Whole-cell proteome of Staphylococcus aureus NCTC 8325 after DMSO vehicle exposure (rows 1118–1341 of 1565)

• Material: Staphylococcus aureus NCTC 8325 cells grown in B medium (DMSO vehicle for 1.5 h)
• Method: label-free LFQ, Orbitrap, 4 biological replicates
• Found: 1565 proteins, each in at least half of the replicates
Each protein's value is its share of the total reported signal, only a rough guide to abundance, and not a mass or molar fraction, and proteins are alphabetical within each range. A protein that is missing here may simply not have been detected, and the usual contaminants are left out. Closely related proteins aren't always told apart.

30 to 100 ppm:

| Gene | Protein name |
| --- | --- |
| birA | Bifunctional ligase/repressor BirA |
| crtN | 4,4'-diapophytoene desaturase (4,4'-diaponeurosporene-forming) |
| dapA | 4-hydroxy-tetrahydrodipicolinate synthase |
| ecfA1 | Energy-coupling factor transporter ATP-binding protein EcfA1 |
| hisZ | ATP phosphoribosyltransferase regulatory subunit |
| isdI | Heme oxygenase (staphylobilin-producing) 2 |
| lacR | Lactose phosphotransferase system repressor |
| ptpB | Low molecular weight protein-tyrosine-phosphatase PtpB |
| SAOUHSC_00156 | DUF871 domain-containing protein |
| SAOUHSC_00235 | PTS system glucose-specific EIIA component |
| SAOUHSC_00279 | DUF4467 domain-containing protein |
| SAOUHSC_00285 | Putative hemin transport system permease protein HrtB |
| SAOUHSC_00305 | Glycine cleavage system protein H |
| SAOUHSC_00324 | Ribosomal-protein-serine acetyltransferase, putative |
| SAOUHSC_00367 | L-cystine uptake protein TcyP |
| SAOUHSC_00410 | CobW C-terminal domain-containing protein |
| SAOUHSC_00551 | DUF1806 family protein |
| SAOUHSC_00686 | Uncharacterized protein |
| SAOUHSC_00727 | Carboxyltransferase domain-containing protein |
| SAOUHSC_00754 | EMYY motif lipoprotein |
| SAOUHSC_00788 | Gluconeogenesis factor |
| SAOUHSC_00945 | Magnesium transporter MgtE |
| SAOUHSC_00960 | 5'-Nucleotidase C-terminal domain-containing protein |
| SAOUHSC_01114 | Fibrinogen-binding protein |
| SAOUHSC_01123 | XRE family transcriptional regulator |
| SAOUHSC_01155 | YggT family protein |
| SAOUHSC_01259 | HTH cro/C1-type domain-containing protein |
| SAOUHSC_01318 | Uncharacterized protein |
| SAOUHSC_01514 | Hypothetical phage protein |
| SAOUHSC_01602 | Transcriptional regulator, putative |
| SAOUHSC_01648 | Uncharacterized protein |
| SAOUHSC_01690 | DNA polymerase III subunit delta |
| SAOUHSC_01720 | Putative pre-16S rRNA nuclease |
| SAOUHSC_01724 | Uncharacterized protein |
| SAOUHSC_01752 | UPF0735 ACT domain-containing protein SAOUHSC_01752 |
| SAOUHSC_01802 | citrate synthase (unknown stereospecificity) |
| SAOUHSC_01847 | N-acetyltransferase domain-containing protein |
| SAOUHSC_01957 | DUF1828 domain-containing protein |
| SAOUHSC_02071 | Single-strand DNA-binding protein, putative |
| SAOUHSC_02113 | RNA methyltransferase, TrmA family, putative |
| SAOUHSC_02264 | Accessory gene regulator protein C |
| SAOUHSC_02267 | Fructokinase, putative |
| SAOUHSC_02280 | tRNA threonylcarbamoyladenosine biosynthesis protein TsaE |
| SAOUHSC_02779 | DUF1413 domain-containing protein |
| SAOUHSC_02831 | HAD family hydrolase |
| SAOUHSC_02840 | L-serine deaminase |
| SAOUHSC_02846 | Acyl-CoA thioesterase |
| SAOUHSC_02876 | Aminotransferase |
| SAOUHSC_02915 | Xaa-Pro dipeptidyl-peptidase C-terminal domain-containing protein |
| scpB | Segregation and condensation protein B |
| smpB | SsrA-binding protein |
| sspP | Staphopain A |
| uppP | Undecaprenyl-diphosphatase |

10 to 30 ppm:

| Gene | Protein name |
| --- | --- |
| arsC | Arsenate reductase |
| atpC | ATP synthase epsilon chain |
| cobB | NAD-dependent protein deacetylase |
| copZ | Copper chaperone CopZ |
| dapB | 4-hydroxy-tetrahydrodipicolinate reductase |
| dapH | 2,3,4,5-tetrahydropyridine-2,6-dicarboxylate N-acetyltransferase |
| dnaG | DNA primase |
| essD | Type VII secretion system protein EssD |
| essE | Type VII secretion system protein EsaE |
| ftsL | Cell division protein FtsL |
| hisA | 1-(5-phosphoribosyl)-5-[(5-phosphoribosylamino)methylideneamino] imidazole-4-carboxamide isomerase |
| hutH | Histidine ammonia-lyase |
| isdE | High-affinity heme uptake system protein IsdE |
| lacD | Tagatose 1,6-diphosphate aldolase |
| lipL | Octanoyl-[GcvH]:protein N-octanoyltransferase |
| lytR | Transcriptional regulatory protein LytR |
| menC | o-succinylbenzoate synthase |
| menE | 2-succinylbenzoate--CoA ligase |
| menH | Putative 2-succinyl-6-hydroxy-2,4-cyclohexadiene-1-carboxylate synthase |
| metN2 | Methionine import ATP-binding protein MetN 2 |
| miaA | tRNA dimethylallyltransferase |
| mnhA1 | Na(+)/H(+) antiporter subunit A1 |
| murQ | N-acetylmuramic acid 6-phosphate etherase |
| nreB | Oxygen sensor histidine kinase NreB |
| purN | Phosphoribosylglycinamide formyltransferase |
| recF | DNA replication and repair protein RecF |
| recG | ATP-dependent DNA helicase RecG |
| recR | Recombination protein RecR |
| rnhB | Ribonuclease HII |
| rnmV | Ribonuclease M5 |
| rsgA | Putative ribosome biogenesis GTPase RsgA |
| ruvB | Holliday junction branch migration complex subunit RuvB |
| SAOUHSC_00023 | Regulatory protein YycH-like domain-containing protein |
| SAOUHSC_00024 | Metallo-beta-lactamase domain-containing protein |
| SAOUHSC_00034 | Persulfide-sensing transcriptional repressor CstR |
| SAOUHSC_00035 | Rhodanese domain-containing protein |
| SAOUHSC_00036 | Rhodanese domain-containing protein |
| SAOUHSC_00054 | Uncharacterized lipoprotein SAOUHSC_00054 |
| SAOUHSC_00061 | Oleate hydratase |
| SAOUHSC_00119 | Capsular polysaccharide synthesis enzyme Cap8F |
| SAOUHSC_00186 | Lipoprotein, putative |
| SAOUHSC_00209 | PTS system, glucose-specific IIBC component, putative |
| SAOUHSC_00237 | Methyltransferase domain-containing protein |
| SAOUHSC_00249 | ABC transporter domain-containing protein |
| SAOUHSC_00278 | TIGR01741 family protein |
| SAOUHSC_00287 | Putative hemin import ATP-binding protein HrtA |
| SAOUHSC_00301 | BD-FAE-like domain-containing protein |
| SAOUHSC_00308 | Lipoate--protein ligase |
| SAOUHSC_00314 | HTH marR-type domain-containing protein |
| SAOUHSC_00317 | Glycerol-3-phosphate transporter |
| SAOUHSC_00320 | FMN-dependent NADPH-azoreductase |
| SAOUHSC_00330 | DUF1398 domain-containing protein |
| SAOUHSC_00359 | phosphoglycerate mutase (2,3-diphosphoglycerate-dependent) |
| SAOUHSC_00370 | Uncharacterized protein |
| SAOUHSC_00407 | Cytosolic protein |
| SAOUHSC_00408 | Uncharacterized protein |
| SAOUHSC_00414 | Na+-translocating membrane potential-generating system MpsC domain-containing protein |
| SAOUHSC_00441 | N-acetyltransferase domain-containing protein |
| SAOUHSC_00454 | DNA polymerase III subunit delta' |
| SAOUHSC_00456 | Initiation-control protein YabA |
| SAOUHSC_00466 | Putative 4-diphosphocytidyl-2-C-methyl-D-erythritol kinase |
| SAOUHSC_00554 | SIS domain protein |
| SAOUHSC_00633 | Cation/H+ exchanger transmembrane domain-containing protein |
| SAOUHSC_00667 | Putative hemin import ATP-binding protein HrtA |
| SAOUHSC_00678 | DUF402 domain-containing protein |
| SAOUHSC_00690 | Uncharacterized protein |
| SAOUHSC_00692 | ABC transporter ATP-binding protein/permease |
| SAOUHSC_00695 | CobW C-terminal domain-containing protein |
| SAOUHSC_00723 | Chorismate-utilising enzyme C-terminal domain-containing protein |
| SAOUHSC_00730 | DNA helicase RecQ |
| SAOUHSC_00784 | Tetratricopeptide repeat protein |
| SAOUHSC_00794 | Glycolytic operon regulator |
| SAOUHSC_00827 | Histidine phosphatase family protein |
| SAOUHSC_00855 | Probable nitronate monooxygenase |
| SAOUHSC_00858 | DUF72 domain-containing protein |
| SAOUHSC_00870 | Teichoic acid D-alanyltransferase |
| SAOUHSC_00925 | ABC transporter domain-containing protein |
| SAOUHSC_00926 | Oligopeptide ABC transporter, ATP-binding protein, putative |
| SAOUHSC_00946 | RCK C-terminal domain-containing protein |
| SAOUHSC_00948 | AI-2E family transporter |
| SAOUHSC_01062 | UPF0358 protein SAOUHSC_01062 |
| SAOUHSC_01077 | DUF177 domain-containing protein |
| SAOUHSC_01134 | DNA-binding protein |
| SAOUHSC_01152 | Laccase domain protein |
| SAOUHSC_01245 | Ribosomal protein eL8/eL30/eS12/Gadd45 domain-containing protein |
| SAOUHSC_01260 | CDP-diacylglycerol--glycerol-3-phosphate 3-phosphatidyltransferase |
| SAOUHSC_01314 | Response regulator transcription factor |
| SAOUHSC_01332 | CAP domain-containing protein |
| SAOUHSC_01358 | AI-2E family transporter |
| SAOUHSC_01399 | Uncharacterized hydrolase SAOUHSC_01399 |
| SAOUHSC_01443 | RNase H type-1 domain-containing protein |
| SAOUHSC_01456 | PepSY domain-containing protein |
| SAOUHSC_01470 | Uncharacterized protein |
| SAOUHSC_01474 | CCA tRNA nucleotidyltransferase |
| SAOUHSC_01577 | Conserved hypothetical phage protein |
| SAOUHSC_01593 | NUDIX domain protein |
| SAOUHSC_01649 | Rhomboid family protein |
| SAOUHSC_01665 | CBS domain protein |
| SAOUHSC_01686 | Heme chaperone HemW |
| SAOUHSC_01706 | Fido domain-containing protein |
| SAOUHSC_01761 | DUF4930 family protein |
| SAOUHSC_01773 | Uroporphyrinogen-III synthase |
| SAOUHSC_01781 | Uncharacterized protein |
| SAOUHSC_01825 | Aminotransferase class V domain-containing protein |
| SAOUHSC_01832 | Aminotransferase class V domain-containing protein |
| SAOUHSC_01833 | D-3-phosphoglycerate dehydrogenase |
| SAOUHSC_01864 | Metallo-beta-lactamase domain-containing protein |
| SAOUHSC_01870 | Pseudouridine synthase |
| SAOUHSC_01871 | Polysaccharide biosynthesis protein, putative |
| SAOUHSC_01890 | FAD-dependent urate hydroxylase HpyO/Asp monooxygenase CreE-like FAD/NAD(P)-binding domain-containing protein |
| SAOUHSC_01899 | Staphylococcal protein |
| SAOUHSC_01919 | DUF4352 domain-containing protein |
| SAOUHSC_01922 | Uncharacterized protein |
| SAOUHSC_01931 | SMEK domain-containing protein |
| SAOUHSC_01967 | ABC transporter, ATP-binding protein, putative |
| SAOUHSC_01978 | UPF0754 membrane protein SAOUHSC_01978 |
| SAOUHSC_01980 | DNA-binding response regulator, putative |
| SAOUHSC_02001 | Aromatic acid exporter family protein |
| SAOUHSC_02003 | Putative multidrug export ATP-binding/permease protein SAOUHSC_02003 |
| SAOUHSC_02013 | Uncharacterized protein SAOUHSC_02013 |
| SAOUHSC_02016 | Conserved hypothetical phage protein |
| SAOUHSC_02090 | Conserved hypothetical phage protein |
| SAOUHSC_02099 | Sensor protein VraS |
| SAOUHSC_02135 | Prephenate dehydratase |
| SAOUHSC_02147 | DUF4097 domain-containing protein |
| SAOUHSC_02232 | Phi PVL orf 33-like protein |
| SAOUHSC_02244 | Probable succinyl-diaminopimelate desuccinylase |
| SAOUHSC_02269 | Sucrose operon repressor, putative |
| SAOUHSC_02298 | RNA polymerase sigma factor |
| SAOUHSC_02308 | YdbS-like PH domain-containing protein |
| SAOUHSC_02319 | Rod shape-determining protein RodA |
| SAOUHSC_02322 | Copper-sensing transcriptional repressor CsoR |
| SAOUHSC_02374 | Peptidase M20 domain-containing protein 2 |
| SAOUHSC_02404 | DUF1542 domain-containing protein |
| SAOUHSC_02474 | Uncharacterized protein |
| SAOUHSC_02540 | Molybdopterin synthase catalytic subunit |
| SAOUHSC_02555 | Acyl-CoA dehydrogenase C-terminal domain-containing protein |
| SAOUHSC_02556 | Acyl-CoA dehydrogenase |
| SAOUHSC_02584 | Inositol monophosphatase family protein |
| SAOUHSC_02628 | Uncharacterized protein |
| SAOUHSC_02629 | Quinolone resistance protein NorB |
| SAOUHSC_02631 | HTH tetR-type domain-containing protein |
| SAOUHSC_02654 | Ferredoxin--NADP reductase |
| SAOUHSC_02696 | Aminoacyltransferase FemA |
| SAOUHSC_02727 | Peptidase C39-like domain-containing protein |
| SAOUHSC_02731 | Cation/H+ exchanger transmembrane domain-containing protein |
| SAOUHSC_02742 | Amino acid transporter, putative |
| SAOUHSC_02751 | Carboxylic ester hydrolase |
| SAOUHSC_02759 | DUF1307 domain-containing protein |
| SAOUHSC_02806 | Gluconate permease, putative |
| SAOUHSC_02808 | Gluconate kinase |
| SAOUHSC_02809 | Gluconate operon transcriptional repressor, putative |
| SAOUHSC_02826 | HTH marR-type domain-containing protein |
| SAOUHSC_02855 | LysM domain protein |
| SAOUHSC_02861 | Methylated-DNA--protein-cysteine methyltransferase |
| SAOUHSC_02898 | SDR family NAD(P)-dependent oxidoreductase |
| SAOUHSC_02955 | Histidine kinase |
| SAOUHSC_02991 | Flavin reductase like domain-containing protein |
| SAOUHSC_03008 | Imidazole glycerol phosphate synthase subunit hisF |
| SAOUHSC_03012 | Putative pyridoxal phosphate-dependent acyltransferase |
| SAOUHSC_03026 | DUF1129 family protein |
| sarV | HTH-type transcriptional regulator SarV |
| sasF | Surface protein F |
| sbcD | Nuclease SbcCD subunit D |
| sdcS | Sodium-dependent dicarboxylate transporter SdcS |
| sraP | Serine-rich adhesin for platelets |
| trmR | tRNA 5-hydroxyuridine methyltransferase |
| truA | tRNA pseudouridine synthase A |
| ureG | Urease accessory protein UreG |
| uvrC | UvrABC system protein C |
| xerD | Tyrosine recombinase XerD |